Mus musculus Lyz2 (Lysozyme C-2) [P08905]

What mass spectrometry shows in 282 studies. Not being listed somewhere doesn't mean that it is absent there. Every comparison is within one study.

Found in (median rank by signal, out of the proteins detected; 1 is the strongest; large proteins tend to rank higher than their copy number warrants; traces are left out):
- bone marrow-derived dendritic cells (Mus musculus with Murine coronavirus); no. 8 of 2600 (1 study)
- blood myeloid cells; no. 15 of 6000 (1 study)
- bone marrow-derived macrophages (Mus musculus with Mycobacterium avium); no. 9 of 2100 (1 study)
- macrophages; no. 16 of 5500 (2 studies, 12 to 20)
- Hoxb8-derived neutrophils; no. 15 of 3900 (1 study)
- Hoxb8-derived macrophages; no. 23 of 5100 (2 studies, 4 to 42)
- bone marrow-derived dendritic cells; no. 18 of 2900 (2 studies, 3 to 32)
- bone marrow-derived macrophages; no. 23 of 3600 (13 studies, middle half 13 to 100)
- bronchoalveolar lavage fluid; no. 13 of 690 (4 studies, 7 to 36)
- liver-recruited macrophages; no. 36 of 4600 (1 study)
- bone marrow neutrophils; no. 38 of 4000 (3 studies, 15 to 55)
- peritoneal macrophages; no. 57 of 6800 (1 study)
- alveolar macrophages; no. 46 of 4000 (1 study)
- type II pneumocytes; no. 30 of 1600 (1 study)
- lung neutrophils; no. 54 of 4000 (2 studies, 36 to 71)
- monocytic MDSCs; no. 46 of 1900 (1 study)
- cultured microglia; no. 99 of 7000 (1 study)
- spinal cord macrophages; no. 120 of 8400 (1 study)
- saliva; no. 83 of 2700 (1 study)
- J774A.1 cells; no. 140 of 5900 (1 study)
- splenic red pulp macrophages; no. 170 of 6400 (1 study)
- peritoneal exudate cells; no. 150 of 4700 (1 study)
- pancreatic ductal adenocarcinoma xenograft (Homo sapiens with Mus musculus); no. 130 of 2800 (1 study)
- preosteoclasts; no. 210 of 5600 (1 study)
- cerebrospinal fluid; no. 86 of 900 (8 studies, middle half 59 to 110)
- kidney (Mus musculus with Mouse kidney parvovirus); no. 140 of 2100 (1 study)
- RAW264.7 cells; no. 220 of 3800 (6 studies, 87 to 590)
- lineage-negative bone marrow cells; no. 230 of 4000 (1 study)
- IMG microglial cells; no. 350 of 7700 (2 studies, 180 to 510)
- calvaria; no. 270 of 4600 (1 study)
- bone marrow inflammatory monocytes; no. 330 of 6700 (1 study)
- immortalized bone marrow-derived macrophages; no. 310 of 5100 (3 studies, 220 to 850)
- forearm bone; no. 340 of 6400 (1 study)
- bone marrow; no. 220 of 2600 (5 studies, 28 to 870)
- lung; no. 330 of 5400 (20 studies, middle half 120 to 700)
- spleen; no. 400 of 6600 (11 studies, middle half 240 to 1200)
- urine; no. 140 of 620 (4 studies, 2 to 360)
- bone marrow myeloid cells; no. 100 of 300 (1 study)
- gonadal white adipocytes; no. 530 of 7600 (1 study)
- blood serum; no. 190 of 950 (2 studies, 180 to 200)
- AML cells; no. 460 of 5600 (1 study)
- immortalized macrophages; no. 360 of 3400 (2 studies, 110 to 620)
- myeloid-derived suppressor cells; no. 120 of 340 (1 study)
- kidney tubules; no. 520 of 6100 (2 studies, 340 to 700)
- cochlea; no. 260 of 1300 (1 study)
- feces (microbial community with Mus musculus); no. 220 of 750 (1 study)
- pulmonary artery smooth muscle cells; no. 390 of 2200 (1 study)
- osteoclasts; no. 500 of 3400 (1 study)
- kidney; no. 680 of 4800 (22 studies, middle half 350 to 980)
- cecal submucosal edema; no. 440 of 2100 (1 study)
- blood plasma; no. 260 of 630 (12 studies, middle half 200 to 290)
- synovial fluid; no. 460 of 2000 (1 study)
- kidney abscess (Mus musculus with Staphylococcus aureus); no. 480 of 2100 (1 study)
- ascites; no. 410 of 1500 (2 studies, 130 to 680)
- alveolar type 2 cells; no. 650 of 3700 (1 study)
- lung tumor; no. 750 of 5000 (2 studies, 600 to 900)
- neuroblastoma tumor; no. 980 of 8200 (2 studies, 330 to 1600)
- peripheral nerve; no. 600 of 2900 (1 study)
- sciatic nerve; no. 890 of 6400 (5 studies, 790 to 2900)
- RAW264.7 cells (Mus musculus with Streptococcus suis); no. 600 of 2800 (1 study)
- BMA3.1A7 cells; no. 910 of 5500 (1 study)
- blood plasma (Mus musculus with Candida albicans); no. 260 of 450 (1 study)
- amniotic fluid; no. 300 of 530 (1 study)
- femur; no. 800 of 3700 (2 studies, 98 to 1500)
- periodontal ligament; no. 300 of 460 (1 study)
- pelvis; no. 1200 of 6100 (1 study)
- tear fluid; no. 480 of 1100 (1 study)
- thymus; no. 1400 of 7900 (2 studies, 1100 to 1600)
- cortex; no. 1400 of 6700 (1 study)
- kidney cortex; no. 710 of 1800 (1 study)
- peritoneal mast cells; no. 1200 of 4700 (1 study)
- blood progenitor cells; no. 1500 of 8300 (1 study)
- thoracic aorta; no. 1500 of 7900 (1 study)
- kidney glomerulus; no. 1600 of 8800 (1 study)
- BV-2 cells; no. 1400 of 6000 (3 studies, 390 to 1800)
- abscess interface (Mus musculus with Staphylococcus aureus); no. 880 of 2200 (1 study)
- nucleus pulposus; no. 1200 of 4300 (1 study)
- colon; no. 1600 of 6100 (4 studies, 830 to 2200)
- glomerulus; no. 1300 of 4100 (4 studies, 330 to 2300)
- dorsal root ganglion macrophages; no. 890 of 1900 (1 study)
- microglia; no. 1600 of 5500 (8 studies, middle half 1200 to 1900)
- sublingual gland; no. 1400 of 3900 (1 study)
- epididymal white adipose tissue; no. 1600 of 4800 (3 studies, 1200 to 2900)
- hematopoietic stem cells; no. 840 of 1400 (2 studies, 820 to 860)
- bloodstream-form parasites (Trypanosoma brucei brucei with Mus musculus); no. 1700 of 5300 (1 study)
- cecal contents (microbial community with Mus musculus); no. 1100 of 1800 (1 study)
- LSK hematopoietic stem and progenitor cells; no. 1000 of 1500 (1 study)
- skin; no. 1400 of 2600 (2 studies, 1100 to 1700)
- skeletal muscle; no. 2400 of 7500 (2 studies)
- preMegE bone marrow progenitors; no. 2100 of 4200 (1 study)
- liver sinusoidal endothelial cells; no. 2600 of 6500 (1 study)
- prostate; no. 1800 of 3100 (2 studies, 1700 to 1900)
- stomach; no. 2900 of 7700 (1 study)
- reprogrammed hepatocytes; no. 2100 of 3800 (1 study)
- naive CD4+ T cells; no. 1900 of 3100 (1 study)
- liver; no. 2600 of 5400 (31 studies, middle half 2000 to 3600)
- aorta; no. 2300 of 4000 (2 studies, 1900 to 2700)
- visceral adipose tissue; no. 3000 of 6400 (2 studies, 2100 to 3800)
- forepaw; no. 2200 of 3500 (1 study)
- pancreas; no. 3200 of 7400 (2 studies, 3100 to 3300)
- paw skin; no. 3100 of 6900 (2 studies, 2300 to 3900)
- leukemia stem cells; no. 2900 of 6100 (2 studies, 1100 to 4800)
- ileum; no. 2400 of 3800 (2 studies, 710 to 4000)
- submandibular gland; no. 2400 of 3900 (1 study)
- heart; no. 2600 of 4600 (2 studies, 2400 to 2800)
- MutuDC cells; no. 2800 of 5200 (1 study)
- right atrium; no. 2900 of 5500 (1 study)
- subcutaneous adipose tissue; no. 3100 of 6200 (2 studies, 1200 to 5100)
- CD4+ T cells; no. 3300 of 7100 (4 studies, 2400 to 4500)
- jejunum; no. 3500 of 7600 (2 studies, 1100 to 6000)
- left ventricle; no. 2900 of 4900 (2 studies, 2700 to 3000)
- prefrontal cortex; no. 3100 of 5500 (2 studies, 2700 to 3600)
- embryo; no. 3200 of 5700 (1 study)
- right ventricle; no. 3100 of 5000 (2 studies, 2900 to 3200)
- dorsal root ganglion; no. 4100 of 8800 (2 studies, 2800 to 5300)
- brain endothelial cells; no. 3500 of 6400 (2 studies, 3000 to 4000)
- left atrium; no. 3400 of 5500 (1 study)
- intestinal epithelial cells; no. 4000 of 7300 (1 study)
- brown adipose tissue; no. 3700 of 6000 (4 studies, 3200 to 4800)
- brain; no. 4200 of 7600 (2 studies, 3200 to 5100)
- fibroblasts; no. 4800 of 7900 (1 study)
- colon epithelial cells; no. 5100 of 7700 (1 study)

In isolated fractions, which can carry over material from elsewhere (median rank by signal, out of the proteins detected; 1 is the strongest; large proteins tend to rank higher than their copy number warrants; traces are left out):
- RAW264.7 cells, culture medium; no. 4 of 680 (1 study)
- bone marrow-derived macrophages, phagosomes; no. 10 of 2100 (1 study)
- bone marrow-derived macrophages, culture medium; no. 12 of 1200 (1 study)
- RAW264.7 cells, extracellular vesicles; no. 17 of 930 (1 study)
- bone marrow, membranes; no. 74 of 8500 (1 study)
- bone marrow-derived macrophages, extracellular vesicles; no. 26 of 830 (1 study)
- bone marrow-derived dendritic cells, phagosomes; no. 49 of 2300 (1 study)
- gonadal white adipocytes, culture medium; no. 95 of 6900 (1 study)
- blood serum, VLDL; no. 36 of 960 (1 study)
- blood serum, LDL; no. 47 of 400 (1 study)
- reprogrammed hepatocytes, culture medium; no. 130 of 1700 (1 study)
- blood plasma, VLDL; no. 53 of 240 (1 study)
- RAW264.7 cells, phagosomes; no. 190 of 2800 (1 study)
- spleen macrophages, culture medium; no. 60 of 280 (1 study)
- bone marrow, cytoplasm; no. 350 of 7300 (1 study)
- blood serum, HDL; no. 120 of 610 (1 study)
- mast cell intracellular traps, secretome; no. 99 of 440 (1 study)
- kidney tubular epithelial cells, mitochondria; no. 180 of 1400 (1 study)
- cortical cultures, culture medium; no. 320 of 2500 (1 study)
- lung, nuclear extract; no. 620 of 7400 (1 study)
- lung, extracellular vesicles; no. 440 of 2600 (1 study)
- kidney, mitochondria; no. 370 of 1600 (1 study)
- kidney, nuclear extract; no. 800 of 7200 (1 study)
- cortical cultures, culture medium (Mus musculus with Human alphaherpesvirus 1); no. 570 of 2600 (1 study)
- J774 macrophages, light membranes; no. 720 of 3100 (1 study)

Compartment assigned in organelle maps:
- nucleus (UniProt gives secreted); liver

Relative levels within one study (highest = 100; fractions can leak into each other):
- lung 100, spleen 92, kidney 58, heart 51, down to skeletal muscle 34
- kidney 100, brain 6, liver 5
- lung 100, kidney 26, spleen 8
- cultured microglia 100, BV-2 cells 19, microglia 1
- bone marrow 100, lung 66, spleen 26, kidney 22
- sciatic nerve 100, paw skin 74, dorsal root ganglion 16

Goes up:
- amniotic fluid of mouse fetuses | day 15 vs day 13 | 1.8x (n=3)
- aorta of Ldlr-deficient mice | high-fat diet vs regular chow diet, 3 months | 4x (n=4)
- aorta of Ldlr-deficient mice | high-fat diet vs regular chow diet, 6 months | 6.9x (n=4)
- whole aorta of Srf-floxed mice treated with tamoxifen | smooth muscle Srf knockout vs Cre-negative control | 1.6x (n=6)
- subcellular fractions of mouse Ba/F3 cells expressing FLT3-ITD in the juxtamembrane domain | midostaurin (100 nM, 24 h) vs untreated | 4.8x (n=3)
- blood serum of adult male C57BL/6JCrl mice | adenine-induced chronic kidney disease vs control diet, both vehicle-treated | 1.8x (n=5)
- cytoplasmic fraction of bone marrow cells from INR leukemic mice co-cultured with bone marrow endothelial cells | Compound 27 Elovl1 inhibitor (5 days) vs vehicle | 2.5x (n=3)
- membrane fraction of bone marrow cells from INR leukemic mice co-cultured with bone marrow endothelial cells | Compound 27 Elovl1 inhibitor (7 days) vs vehicle | 1.9x (n=3)
- brown adipose tissue of mice | Emc3 knockout vs floxed control | 4x (n=3)
- cerebrospinal fluid of old mice | APPPS1 transgenic vs non-transgenic | 3x (n=8)
- cerebrospinal fluid of mice | A30P alpha-synuclein transgenic vs wild type, at 18 months of age | 6.8x (n=6)
- cerebrospinal fluid of mice | 18 months vs 3 months of age, A30P transgenic | 7.2x (n=6)
- cerebrospinal fluid of adult female mice | 5xFAD (isotype IgG) vs wild type (PBS) | 9.2x (n=5)
- corpus callosum of mice | lysolecithin lesion at 7 dpi vs no injection | quantified only in 7 dpi (n=4)
- corpus callosum of mice | lysolecithin lesion at 14 dpi vs no injection | quantified only in 14 dpi (n=5)
- distal colon of mice | treated vs untreated | 6.6x (n=8)
- epididymal visceral white adipose tissue of mice | 8 weeks high-fat diet vs 8 weeks regular chow | 7x (n=5)
- epididymal visceral white adipose tissue of mice | 4 weeks high-fat diet then 4 weeks chow vs 8 weeks regular chow | 15x (n=5)
- forepaws of mice | RDEB vs wild type, 3-4 weeks old | 4.5x (n=3)
- heart tissue of mice | heterozygous Chchd10 mutant knock-in vs wild type | 1.3x (n=4)
- neutrophils differentiated from mouse Hoxb8 cells for 4 days vs mouse Hoxb8 cell-derived progenitors, before differentiation | day 4 neutrophils vs day 0 progenitors, control cells | 910x (n=3)
- immortalized bone-marrow-derived macrophages from mice | Pam3CSK4 priming then transfected lipid IVa vs untreated | 1.7x (n=3)
- J774.2 mouse macrophage cells | Mycobacterium tuberculosis infection (MOI 5, 24 h) vs uninfected | 1.7x (n=3)
- kidney lysosomal fractions of mice | AEP knockout vs wild type | 4.7x (n=3)
- left ventricle of adult mice | high-fat diet, L-NAME and chronic hypoxia vs standard chow diet | 1.8x (n=5)
- left ventricle of adult mice | chronic hypoxia added to high-fat diet and L-NAME vs high-fat diet and L-NAME alone | 2x (n=5)
- leukemia stem cell-enriched GFP+Kit+ bone marrow cells from mice transplanted with LSK cells transduced with an oncogene | AML1-ETO-driven vs MLL-AF9-driven leukemia | 4.7x (n=4)
- Lin-negative leukemia stem cells sorted from spleens of leukemic mice | Slc6a6 (TauT) knockout vs wild type | 6.5x (n=5)
- livers of adult female mice after 24 h fasting | hepatocyte Tsc1 knockout with RagA GTP vs wild type | 1.5x (n=4)
- liver of adult male CD2F1 mice | C26 tumour-bearing cachexia vs PBS control, both vehicle-treated | 2.4x (n=4)
- liver of mice | with gut microbiota vs germ-free, both fed high oleic safflower oil diet | 1.7x (n=5)
- liver of adult male mice | fast food-mimicking diet vs low-fat diet, both at 22 °C for 16 weeks | 1.5x (n=6)
- CD11b-positive microglia isolated from cerebrum of mice | APP NL-G-F knock-in vs wild type, 12 months old | 2.2x (n=3)
- acutely isolated (CD11b MACS) microglia from mice | Cln3Δex7/8 homozygous vs control, at 12 months of age | 1.9x (n=4)
- pancreas of mice | cerulein-induced acute pancreatitis vs sham | 6.5x (n=6)
- proximal colon of mice | treated vs untreated | 9.1x (n=8)
- right ventricle of mice | Pkp2 conditional knockout vs control | 3.5x (n=5)
- right ventricle of adult mice | high-fat diet, L-NAME and chronic hypoxia vs standard chow diet | 2.9x (n=4)
- sciatic nerve of 4-week-old male mice | spared nerve injury vs sham surgery, 14 days after | 2.2x (n=6)
- back skin of adult mice | imiquimod with vehicle gel vs vehicle gel only | 7.7x (n=6)
- spleen of C57BL/6J mice | 4 weeks vs 1 week of age | 2x (n=10)
- superior mesenteric artery of 14-week-old mice | smooth muscle-specific LRP1 knockout vs wild type | 3.4x (n=4)
- tear fluid of C57BL/6 mice | female vs male, in young mice | 4.4x (n=9)
- 24 h urine collections from adult LRP2(fl/fl);apoE-Cre mice | proximal tubule megalin deletion vs Cre-negative control, before cardiac arrest and CPR | 12x (n=2)
- visceral white adipose tissue of adult male C57BL/6 mice | high-fat diet vs control diet | 2.7x (n=6)

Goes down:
- FACS-sorted blood progenitor cells from mice | GATA-2 -77 enhancer mutant vs wild type | 1.6x (n=3)
- GM-CSF-induced bone marrow-derived dendritic cells from mice | MHV-A59 infection (16 h) vs mock | 2.6x (n=3)
- GM-CSF-induced bone marrow-derived dendritic cells from mice | MHV-A59 infection (24 h) vs mock | 3.1x (n=3)
- bone marrow-derived macrophages from PTP1B-floxed (wild-type) mice infected with Candida albicans | myeloid PTP1B knockout vs wild type, both infected with Candida albicans for 8 h | 2.5x (n=4)
- flow-sorted bone marrow neutrophils of adult mice | Candida albicans infection (5 days) vs PBS injection | 2x (n=3)
- bronchoalveolar lavage fluid of mice after intratracheal instillation | carbon black (162 µg, day 1) vs vehicle control | 2.9x (n=3)
- bronchoalveolar lavage fluid of mice | LPS (48 h) vs unchallenged, wild type mice | 3.1x
- bronchoalveolar lavage fluid of mice | LPS (48 h) vs unchallenged, mannose receptor knockout mice | 2.9x
- CD8+ T cells from wild-type mice | CD3/CD28 stimulation for 48 h vs not stimulated, Foxk1 knockout | quantified only in KO unstimulated (n=4)
- cerebrospinal fluid of 3-month-old C57BL/6J mice | pexidartinib (PLX3397) microglia depletion vs untreated control | 27x (n=9)
- femoral diaphysis of C57BL/6J mice flown on the International Space Station | microgravity vs artificial 1 g, both during spaceflight | 2.6x (n=5)
- hematopoietic stem cells from mice | Igf2bp2 overexpression vs empty vector | 2.1x (n=5)
- Hoxb8-derived mouse macrophages | Borcs7 knockout vs vector control | 1.7x (n=8)
- immortalized adult-derived mouse microglial (IMG) cells | Kdm5b knockout pool vs wild type | 1.6x (n=3)
- immortalized adult-derived mouse microglial (IMG) cells | LPS (24 h) vs untreated, in wild type cells | 1.6x (n=3)
- immortalized adult-derived mouse microglial (IMG) cells | interleukin-4 (24 h) vs untreated, in Kdm5b knockout cells | 1.9x (n=3)
- immortalized adult-derived mouse microglial (IMG) cells | LPS (24 h) vs untreated, in Kdm5b knockout cells | 1.6x (n=3)
- immortalized mouse macrophages (wild type) | LPS (6 h) vs untreated | 2.9x (n=3)
- immortalized mouse macrophages (wild type) | LPS (24 h) vs untreated | 1.8x (n=3)
- immortalized mouse macrophages with CRISPR MARCKS knockout | LPS (6 h) vs untreated, in MARCKS knockout cells | 2.9x (n=3)
- immortalized mouse macrophages with CRISPR MARCKS knockout | LPS (24 h) vs untreated, in MARCKS knockout cells | 2x (n=3)
- extracellular vesicles from J774 mouse macrophage cultures | Coxiella burnetii infection vs uninfected | 2.6x
- kidney of adult mice | unilateral ureteral obstruction vs sham operation | 2.1x (n=5)
- liver of C57BL/6J mice | 4 weeks vs 1 week of age | 2.7x (n=10)
- mouse macrophages in culture | Neisseria OMVs (50 µg/mL, 24 h) vs PBS | 2.1x (n=3)
- MutuDC dendritic cell line from mouse | CpG vs mock | 3.4x (n=3)
- mouse RAW264.7 macrophage cell line | IFN-γ and LPS (24 h) vs untreated | 2x (n=3, technical repeats)
- serum-free culture medium (secretome) of mouse RAW264.7 macrophages | repeated LPS stimulation (LPS-tolerant) vs untreated | 3.5x (n=4)
- serum-free culture medium (secretome) of mouse RAW264.7 macrophages | repeated LPS stimulation (LPS-tolerant) vs single LPS stimulation | 3x (n=4)
- microvesicles isolated from culture medium of mouse RAW 264.7 macrophages | Mycobacterium abscessus infection vs uninfected | 2.2x (n=3)
- back skin of adult mice | zileuton vs vehicle gel, both with imiquimod | 3.5x (n=6)
- back skin of adult mice | cligosiban vs vehicle gel, both with imiquimod | 4.3x (n=6)
- back skin of adult mice | anti-IL-17RA antibody vs vehicle gel, both with imiquimod | 3.9x (n=6)

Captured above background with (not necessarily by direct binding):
- lysosome immunoprecipitates from liver of adult mice | LysoTag (L+) lysosome IP vs control (L-) IP | 47x (n=3)

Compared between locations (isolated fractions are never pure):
- Mus musculus | cTECs vs mTECs | 2.9x lower (n=3)
- Mus musculus | kidney vs brain | 17x higher (n=2)
- Mus musculus nuclear extract | kidney vs liver, ZT4 | 24x higher (n=3)
- Mus musculus nuclear extract | kidney vs liver, ZT7 | quantified only in Kidney ZT7 (n=3)
- Mus musculus nuclear extract | kidney vs liver, ZT10 | 18x higher (n=3)
- Mus musculus | liver vs kidney | 1.4x lower (n=4)
- Mus musculus | lung vs kidney | 3.4x higher (n=3)
- Mus musculus nuclear extract | lung vs liver, ZT7 | quantified only in Lung ZT7 (n=3)
- Mus musculus nuclear extract | lung vs liver, ZT10 | 33x higher (n=3)
- Mus musculus | sorted mast cells vs total peritoneal exudate cells | 3.4x lower (n=6)
- Mus musculus | thymus vs spleen | quantified only in spleen (n=3)